== Homo sapiens ATRN (Attractin) [O75882] (entries 1 to 249 of 499) ==

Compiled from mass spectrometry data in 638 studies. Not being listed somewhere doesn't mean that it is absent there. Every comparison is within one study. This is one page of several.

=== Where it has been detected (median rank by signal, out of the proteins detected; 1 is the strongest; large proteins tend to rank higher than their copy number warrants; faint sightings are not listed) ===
- IVF culture medium | rank 32 of 88 (1 study)
- uterine fluid | rank 180 of 2400 (1 study)
- sweat | rank 120 of 920 (2 studies, 110 to 120)
- lymph node perfusate | rank 160 of 1500 (1 study)
- urine | rank 130 of 730 (13 studies, middle half 100 to 150)
- exhaled breath condensate | rank 83 of 270 (1 study)
- surgical drain fluid | rank 210 of 1700 (1 study)
- wound fluid | rank 140 of 750 (1 study)
- bronchoalveolar lavage fluid | rank 230 of 1800 (3 studies, 220 to 520)
- drain fluid | rank 240 of 1500 (1 study)
- exhaled breath condensate (Homo sapiens with Mycobacterium tuberculosis) | rank 100 of 240 (1 study)
- NP/inner annulus fibrosus | rank 210 of 990 (1 study)
- follicular fluid | rank 170 of 590 (2 studies, 140 to 200)
- nucleus pulposus | rank 210 of 830 (1 study)
- cord blood plasma | rank 91 of 150 (1 study)
- blood serum | rank 140 of 350 (30 studies, middle half 120 to 160)
- inner annulus fibrosus | rank 230 of 970 (1 study)
- semen | rank 200 of 720 (1 study)
- feces | rank 200 of 610 (1 study)
- blood plasma | rank 150 of 350 (63 studies, middle half 130 to 180)
- aqueous humor | rank 230 of 740 (6 studies, 160 to 280)
- synovial fluid | rank 180 of 400 (2 studies, 140 to 220)
- amniotic fluid | rank 380 of 1700 (2 studies, 350 to 410)
- gingival crevicular fluid | rank 280 of 880 (1 study)
- cerebrospinal fluid | rank 260 of 760 (26 studies, middle half 240 to 330)
- vitreous humor | rank 270 of 640 (3 studies, 140 to 450)
- bile | rank 490 of 2000 (2 studies, 320 to 660)
- mural thrombus | rank 490 of 1700 (1 study)
- blood plasma (Homo sapiens with Severe acute respiratory syndrome coronavirus 2) | rank 200 of 290 (1 study)
- outer annulus fibrosus | rank 500 of 1500 (1 study)
- tear fluid | rank 690 of 2700 (6 studies, 350 to 1800)
- nasal secretions | rank 520 of 1400 (1 study)
- cardiac microtissues | rank 750 of 2800 (1 study)
- retinal pigment epithelium | rank 1200 of 7100 (1 study)
- breast | rank 1300 of 7300 (1 study)
- blood | rank 410 of 760 (2 studies, 360 to 460)
- saliva | rank 430 of 820 (5 studies, 220 to 500)
- skull | rank 900 of 3300 (1 study)
- hepatocyte spheroids | rank 1000 of 3200 (1 study)
- oocytes | rank 790 of 1900 (1 study)
- thyroid | rank 850 of 2100 (2 studies, 680 to 1000)
- induced hepatocytes | rank 1500 of 5900 (1 study)
- dermal interstitial fluid | rank 620 of 900 (1 study)
- choroid plexus organoids | rank 1600 of 6300 (1 study)
- iPSC-derived neural cells | rank 1900 of 8300 (1 study)
- 3D intestinal model | rank 720 of 1100 (1 study)
- sonicate fluid | rank 960 of 1900 (2 studies, 320 to 1600)
- carotid atherosclerotic plaque | rank 1500 of 4400 (1 study)
- synovial membrane | rank 1900 of 7000 (1 study)
- aortic valve | rank 1400 of 3800 (1 study)
- tear fluid and conjunctival cells | rank 760 of 1100 (1 study)
- ARPE-19 cells | rank 2100 of 8300 (1 study)
- gingival crevicular fluid (Homo sapiens with microbial community) | rank 1200 of 2500 (1 study)
- Ewing sarcoma cells | rank 2100 of 7300 (1 study)
- TEX cells | rank 2000 of 6800 (1 study)
- sputum | rank 1000 of 1800 (3 studies, 350 to 1200)
- renal proximal tubular epithelial cells | rank 2000 of 6400 (1 study)
- visceral adipose tissue | rank 1000 of 1600 (1 study)
- D283 Med cells | rank 2500 of 9600 (1 study)
- renal proximal tubular epithelial cells (Homo sapiens with BK polyomavirus) | rank 2000 of 6400 (1 study)
- sperm | rank 1800 of 5000 (5 studies, 850 to 2800)
- valve interstitial cells | rank 2300 of 7600 (1 study)
- N/TERT-1 keratinocytes | rank 2200 of 6900 (1 study)
- proximal tubular epithelial cells | rank 2200 of 6400 (1 study)
- PC-3 cells | rank 1800 of 3900 (3 studies, 1600 to 3600)
- colon | rank 2000 of 4600 (4 studies, 770 to 4700)
- ECRF24 cells | rank 1700 of 3300 (1 study)
- carotid artery | rank 1400 of 2200 (1 study)
- neutrophils | rank 1500 of 2500 (1 study)
- interventricular septum | rank 2300 of 5400 (1 study)
- thyroid gland | rank 2000 of 4100 (2 studies, 1500 to 2600)
- RCC4 cells | rank 2500 of 6300 (1 study)
- Huh7 cells | rank 2800 of 7600 (5 studies, 2500 to 3900)
- fibroblasts (Homo sapiens with Human betaherpesvirus 5) | rank 2600 of 6900 (1 study)
- SK-MEL-28 cells | rank 2700 of 7000 (2 studies, 2100 to 3300)
- skin | rank 1900 of 3400 (5 studies, 1200 to 3200)
- A549-hACE2 cells | rank 2700 of 6700 (1 study)
- MV4-11 cells | rank 2600 of 6300 (6 studies, 1600 to 5100)
- hippocampal graft (Homo sapiens with Mus musculus) | rank 2900 of 7600 (1 study)
- Huh7 cells (Homo sapiens with Severe acute respiratory syndrome coronavirus 2) | rank 2900 of 7600 (1 study)
- A549-hACE2 cells (Homo sapiens with Severe acute respiratory syndrome coronavirus 2) | rank 2700 of 6700 (1 study)
- induced neurons | rank 2900 of 7600 (3 studies, 2500 to 3300)
- right atrium | rank 2400 of 5200 (2 studies, 2200 to 2700)
- MRC-5 cells | rank 2600 of 5900 (1 study)
- BT-549 cells | rank 2900 of 7200 (2 studies, 2800 to 3000)
- feces (microbial community with Homo sapiens) | rank 1900 of 3000 (1 study)
- iPSC-derived retinal pigment epithelium | rank 3000 of 7600 (1 study)
- metastatic pancreatic ductal adenocarcinoma tumor | rank 2900 of 7000 (1 study)
- prefrontal cortex | rank 3200 of 8500 (1 study)
- NCI-H660 cells | rank 3400 of 9500 (1 study)
- Huh7 cells (Homo sapiens with MERS coronavirus) | rank 2900 of 6900 (1 study)
- cortical organoids | rank 2600 of 5500 (2 studies, 2400 to 2800)
- hepatic stellate cells | rank 2800 of 6400 (1 study)
- PEO1 cells | rank 2800 of 6300 (1 study)
- MRC-5 cells (Homo sapiens with Simian adenovirus Y25 with Severe acute respiratory syndrome coronavirus 2) | rank 2700 of 5900 (1 study)
- kidney tubular epithelial cells | rank 3400 of 9200 (1 study)
- iPSC-derived astrocytes (Homo sapiens with JC polyomavirus) | rank 3100 of 7600 (1 study)
- induced pluripotent stem cells | rank 3100 of 7800 (7 studies, 1600 to 5000)
- lung | rank 3100 of 7300 (4 studies, 970 to 4300)
- Caco-2 cells | rank 3000 of 6800 (3 studies, 2800 to 4200)
- embryoid bodies | rank 3600 of 9500 (1 study)
- cerebral cortex | rank 2900 of 6200 (2 studies, 2800 to 3000)
- femoral artery | rank 2200 of 3600 (1 study)
- HepG2 cells | rank 3200 of 7200 (13 studies, middle half 2500 to 4400)
- Huh7 cells (Homo sapiens with SARS coronavirus) | rank 3000 of 6500 (1 study)
- Hs 578T cells | rank 2900 of 5800 (1 study)
- monocytes | rank 2100 of 3000 (1 study)
- melanoma | rank 3300 of 7300 (3 studies, 3300 to 3800)
- colorectal tumor | rank 3500 of 8000 (2 studies, 1000 to 5900)
- CA1 region of hippocampus | rank 2800 of 5300 (1 study)
- entorhinal cortex | rank 2700 of 4800 (1 study)
- iPSC-derived cortical neurons | rank 2700 of 4600 (1 study)
- pancreatic duct-like organoids | rank 2600 of 4200 (1 study)
- pleura | rank 3000 of 5500 (1 study)
- LX-2 cells | rank 3400 of 7300 (2 studies, 1800 to 5000)
- HCCLM3 cells | rank 3100 of 5800 (1 study)
- left atrium | rank 2900 of 5300 (1 study)
- lung tumor | rank 3200 of 6600 (3 studies, 2000 to 3700)
- heart left ventricle | rank 3300 of 6800 (2 studies, 3200 to 3400)
- soleus muscle | rank 3000 of 5800 (1 study)
- A549-ACE2 cells | rank 3100 of 6000 (2 studies, 2900 to 3300)
- LNCaP cells | rank 3800 of 8800 (1 study)
- ovarian carcinoma | rank 2700 of 4400 (1 study)
- anterior lens capsule | rank 3000 of 5500 (1 study)
- brain | rank 3300 of 6300 (1 study)
- NCI-H1975 cells | rank 3700 of 7900 (1 study)
- colon organoids | rank 3400 of 6800 (1 study)
- blood outgrowth endothelial cells | rank 3800 of 8300 (1 study)
- A549-ACE2 cells (Homo sapiens with Severe acute respiratory syndrome coronavirus 2) | rank 3300 of 6000 (2 studies, 3200 to 3400)
- pancreatic tumor | rank 3900 of 8200 (2 studies, 2600 to 5200)
- TT cells | rank 3800 of 8100 (1 study)
- adrenal gland | rank 3400 of 6300 (1 study)
- fibroblasts | rank 3600 of 7200 (2 studies, 3300 to 4000)
- occipital artery | rank 2800 of 4200 (1 study)
- BT-20 cells | rank 3900 of 8100 (1 study)
- white matter | rank 3600 of 6900 (1 study)
- iPSC-derived cardioids | rank 2900 of 4600 (1 study)
- OV231 cells | rank 3700 of 7200 (1 study)
- bile duct | rank 3000 of 4600 (1 study)
- ovarian tumor | rank 3700 of 7300 (3 studies, 2600 to 4400)
- perirhinal cortex | rank 3100 of 4900 (1 study)
- granulosa cells | rank 3300 of 5700 (1 study)
- SNU-423 cells | rank 3600 of 6600 (1 study)
- A431 cells | rank 3900 of 8000 (2 studies, 3900 to 4000)
- liver metastasis | rank 3700 of 7000 (1 study)
- prostate cancer cells | rank 4000 of 8400 (2 studies, 2800 to 5300)
- HFFF2 cells (Homo sapiens with Human betaherpesvirus 5) | rank 3700 of 6800 (1 study)
- monocyte-derived macrophages | rank 2900 of 4300 (1 study)
- SK-MEL-2 cells | rank 4000 of 8000 (1 study)
- T47D cells | rank 3700 of 6900 (1 study)
- liver endothelial cells | rank 4100 of 8400 (1 study)
- craniopharyngioma | rank 3200 of 5300 (1 study)
- A549-ACE2 cells (Homo sapiens with Severe acute respiratory syndrome-related coronavirus) | rank 3400 of 5700 (1 study)
- breast tumor | rank 3700 of 6700 (1 study)
- prostate cancer organoids | rank 3800 of 7100 (1 study)
- U2OS cells | rank 4100 of 8300 (4 studies, 3900 to 6500)
- iPSC-derived neurons | rank 3900 of 7500 (4 studies, 3300 to 5100)
- glioblastoma cells | rank 3800 of 7200 (3 studies, 3600 to 4300)
- Hep3B2.1-7 cells | rank 3700 of 6600 (1 study)
- Jurkat cells | rank 4000 of 7700 (3 studies, 2100 to 4200)
- hippocampus | rank 3200 of 5000 (2 studies, 3100 to 3300)
- MFM223 and MDA-MB-231 cells | rank 3800 of 6900 (1 study)
- 293T cells (Homo sapiens with Severe acute respiratory syndrome coronavirus 2) | rank 3900 of 7600 (1 study)
- HFFF-TERT fibroblasts (Homo sapiens with Human betaherpesvirus 5) | rank 3600 of 6200 (1 study)
- liver | rank 3200 of 5000 (6 studies, 2700 to 3600)
- astrocytes | rank 3100 of 4800 (2 studies, 2800 to 3500)
- mesenchymal stem cells | rank 3600 of 6300 (1 study)
- iPSC-derived cardiomyocytes | rank 4800 of 11000 (1 study)
- HT-1080 cells | rank 4200 of 8500 (2 studies, 4000 to 4500)
- osteoblasts | rank 3900 of 7100 (1 study)
- aortic endothelial cells | rank 4200 of 8600 (1 study)
- cardiac endothelial cells | rank 4200 of 8400 (1 study)
- HFFF2 cells | rank 3700 of 6700 (1 study)
- 293T cells | rank 4000 of 7600 (1 study)
- SCaBER cells | rank 3400 of 5400 (1 study)
- U-937 cells | rank 3800 of 6500 (2 studies, 3700 to 3800)
- thoracic aorta | rank 3800 of 6800 (1 study)
- A375 cells | rank 4100 of 7900 (2 studies, 3400 to 4800)
- astrocytes (Homo sapiens with Human immunodeficiency virus 1 with Severe acute respiratory syndrome coronavirus 2) | rank 3500 of 5600 (1 study)
- KBM-7 cells | rank 4000 of 7500 (1 study)
- A673 cells | rank 3600 of 5900 (2 studies, 3500 to 3700)
- myocardium | rank 3600 of 6000 (1 study)
- A549 cells (Homo sapiens with Influenza A virus) | rank 4400 of 8800 (2 studies, 4000 to 4800)
- COR-L24 cells | rank 4300 of 8500 (1 study)
- organotypic epidermis | rank 3900 of 6700 (1 study)
- KYSE-270 cells | rank 4300 of 8300 (1 study)
- Calu-3 cells | rank 4000 of 7400 (1 study)
- RKO cells | rank 4000 of 7100 (2 studies, 3800 to 4200)
- cultured adipocytes | rank 3700 of 6000 (1 study)
- HT-29 cells | rank 4000 of 7100 (2 studies)
- head and neck squamous cell carcinoma tumor | rank 4600 of 9200 (1 study)
- HUVEC | rank 4400 of 8500 (3 studies, 2600 to 6000)
- lung endothelial cells | rank 4400 of 8500 (1 study)
- THP-1 cells | rank 3700 of 6100 (5 studies, 2400 to 4400)
- SK-MEL-147 cells | rank 4300 of 8000 (1 study)
- brain endothelial cells | rank 4400 of 8500 (1 study)
- LS1034 cells | rank 4300 of 7900 (1 study)
- kidney endothelial cells | rank 4400 of 8500 (1 study)
- VL-17A cells | rank 3800 of 6100 (1 study)
- blood neutrophils | rank 3400 of 5000 (1 study)
- SIG-M5 cells | rank 3700 of 5800 (1 study)
- astrocytes (Homo sapiens with Severe acute respiratory syndrome coronavirus 2) | rank 3600 of 5600 (1 study)
- EA.hy926 cells | rank 4300 of 7900 (2 studies, 4200 to 4400)
- pancreatic islets | rank 3700 of 5800 (2 studies, 3000 to 4400)
- OVCAR-3 cells | rank 4200 of 7300 (1 study)
- lentoid bodies | rank 4600 of 8700 (1 study)
- Caco-2 cells (Homo sapiens with Severe acute respiratory syndrome coronavirus 2) | rank 4200 of 7400 (1 study)
- embryonic stem cells | rank 4700 of 9000 (3 studies, 4000 to 5300)
- mesangial cells | rank 4100 of 6800 (1 study)
- left ventricle | rank 3900 of 6100 (2 studies, 3200 to 4600)
- MDA-MB-231 cells | rank 4400 of 7700 (5 studies, 3200 to 6500)
- bronchial epithelial cells (Homo sapiens with Severe acute respiratory syndrome coronavirus 2) | rank 3700 of 5400 (1 study)
- cerebral organoids | rank 4200 of 7200 (4 studies, 3700 to 4800)
- differentiated neural progenitor cells | rank 3900 of 5900 (1 study)
- SH-SY5Y cells | rank 4700 of 8700 (5 studies, 3700 to 5200)
- HL-60 cells | rank 3700 of 5500 (2 studies, 3600 to 3900)
- A549 cells | rank 4300 of 7200 (15 studies, middle half 4000 to 4800)
- glioma stem cells | rank 4700 of 8500 (2 studies)
- WM239A cells | rank 4300 of 7200 (1 study)
- K562 cells | rank 4600 of 8200 (2 studies, 3900 to 5300)
- midbrain organoids | rank 4000 of 6300 (1 study)
- osteosarcoma cells | rank 4300 of 7100 (1 study)
- liver sinusoidal endothelial cells | rank 4200 of 6800 (1 study)
- dermal fibroblasts | rank 4300 of 7200 (2 studies, 4000 to 4600)
- medulloblastoma tumor | rank 4700 of 8300 (1 study)
- medulloblastoma | rank 4500 of 7700 (2 studies, 4400 to 4600)
- placenta barrier model | rank 4300 of 7000 (1 study)
- iPSC-derived neuronal cells | rank 4500 of 7600 (1 study)
- HCT116 cells | rank 4600 of 7800 (5 studies, 3200 to 5200)
- bone marrow mesenchymal stem cells | rank 4400 of 7100 (1 study)
- LM2 cells | rank 4500 of 7400 (1 study)
- cardiac organoids | rank 4200 of 6600 (1 study)
- MIA PaCa-2 cells | rank 4900 of 8600 (1 study)
- PL-21 cells | rank 4000 of 5700 (1 study)
- Mast97 cells | rank 4900 of 8700 (1 study)
- iPSC-derived dopaminergic neurons | rank 5000 of 8800 (1 study)
- LS180 cells | rank 5600 of 11000 (1 study)
- neural progenitor cells | rank 4600 of 7500 (2 studies, 4500 to 4700)
- foreskin fibroblasts | rank 4500 of 7200 (1 study)
- HEK293 cells | rank 4600 of 7500 (9 studies, middle half 3900 to 5000)
- 2-cell embryo | rank 4200 of 6100 (1 study)
- BE(2)-C cells | rank 4600 of 7400 (1 study)
- LPS141 cells | rank 4900 of 8200 (1 study)
- A549 cells (Homo sapiens with Simian adenovirus Y25 with Severe acute respiratory syndrome coronavirus 2) | rank 4300 of 6400 (1 study)
- HAP1 cells | rank 4600 of 7200 (6 studies, 2100 to 6400)
- iPSC-derived astrocytes | rank 4500 of 6900 (2 studies, 4400 to 4600)
- MAST109 cells | rank 5000 of 8700 (1 study)
- MCF7 cells | rank 4800 of 7800 (5 studies, 3900 to 5600)
- umbilical vein endothelial cells | rank 4400 of 6700 (1 study)